# Toxoplasma gondii TGGT1_267400 (Ribosomal protein RPL32)

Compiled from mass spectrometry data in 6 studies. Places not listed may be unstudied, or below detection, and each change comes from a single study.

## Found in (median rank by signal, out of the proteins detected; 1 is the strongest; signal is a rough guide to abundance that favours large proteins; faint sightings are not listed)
- tachyzoites [no. 180 of 4400 (3 studies, 170 to 420)]
- cultured cells [no. 180 of 2600 (1 study)]

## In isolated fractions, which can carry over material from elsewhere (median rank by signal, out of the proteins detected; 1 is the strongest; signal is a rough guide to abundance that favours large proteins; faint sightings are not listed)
- tachyzoites, cytoskeleton [no. 55 of 980 (1 study)]

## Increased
- Toxoplasma gondii infection vs uninfected, in cultured human cells: quantified only in infected (n=6)